# Xenopus laevis nup153.S, Nuclear pore complex protein Nup153-like [A0A1L8FSD4]

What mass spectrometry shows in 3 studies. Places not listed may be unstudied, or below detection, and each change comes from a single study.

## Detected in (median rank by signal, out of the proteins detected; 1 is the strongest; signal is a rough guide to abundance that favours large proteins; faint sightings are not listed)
oocytes | rank 3100 of 5100 (1 study)

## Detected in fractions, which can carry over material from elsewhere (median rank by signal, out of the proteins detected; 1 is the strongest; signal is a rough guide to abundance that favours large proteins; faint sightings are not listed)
egg extract, chromatin | rank 27 of 460 (1 study)
egg extract, sucrose gradient fraction | rank 580 of 2000 (1 study)

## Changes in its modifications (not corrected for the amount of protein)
S130 phosphorylation (A0A1L8FSD4): Gwl depletion vs control antibody, 4 h after germinal vesicle breakdown, in progesterone-matured Xenopus laevis oocytes injected with HA-TRIM21 mRNA: quantified only in control GVBD+4h (n=5)
S341 phosphorylation (A0A1L8FSD4): Gwl depletion vs control antibody, at germinal vesicle breakdown, in progesterone-matured Xenopus laevis oocytes injected with HA-TRIM21 mRNA: 8.1x lower (n=5)
S363 phosphorylation (A0A1L8FSD4): Gwl depletion vs control antibody, at germinal vesicle breakdown, in progesterone-matured Xenopus laevis oocytes injected with HA-TRIM21 mRNA: 21x lower (n=5)
S363 phosphorylation (A0A1L8FSD4): Gwl depletion vs control antibody, 4 h after germinal vesicle breakdown, in progesterone-matured Xenopus laevis oocytes injected with HA-TRIM21 mRNA: 15x lower (n=5)
T1567 phosphorylation (A0A1L8FSD4): Gwl depletion vs control antibody, at germinal vesicle breakdown, in progesterone-matured Xenopus laevis oocytes injected with HA-TRIM21 mRNA: quantified only in control GVBD (n=5)
T1567 phosphorylation (A0A1L8FSD4): Gwl depletion vs control antibody, 4 h after germinal vesicle breakdown, in progesterone-matured Xenopus laevis oocytes injected with HA-TRIM21 mRNA: quantified only in control GVBD+4h (n=5)
T1568 phosphorylation (A0A1L8FSD4): Gwl depletion vs control antibody, at germinal vesicle breakdown, in progesterone-matured Xenopus laevis oocytes injected with HA-TRIM21 mRNA: quantified only in control GVBD (n=5)
T392 phosphorylation (A0A1L8FSD4): Gwl depletion vs control antibody, 4 h after germinal vesicle breakdown, in progesterone-matured Xenopus laevis oocytes injected with HA-TRIM21 mRNA: quantified only in control GVBD+4h (n=5)
T436 phosphorylation (A0A1L8FSD4): Gwl depletion vs control antibody, at germinal vesicle breakdown, in progesterone-matured Xenopus laevis oocytes injected with HA-TRIM21 mRNA: quantified only in control GVBD (n=5)
T446 phosphorylation (A0A1L8FSD4): Gwl depletion vs control antibody, at germinal vesicle breakdown, in progesterone-matured Xenopus laevis oocytes injected with HA-TRIM21 mRNA: quantified only in control GVBD (n=5)